TCTP Translationally-controlled tumor protein homolog, Triticum aestivum

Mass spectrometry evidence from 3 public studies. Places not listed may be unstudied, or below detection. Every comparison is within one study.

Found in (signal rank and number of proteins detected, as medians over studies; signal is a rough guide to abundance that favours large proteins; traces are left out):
- wheat flour [rank 120 of 1900 (1 study)]
- sourdough (microbial community with Triticum aestivum) [rank 140 of 2500 (1 study)]
- root [rank 620 of 6100 (1 study)]
- leaf [rank 920 of 4100 (1 study)]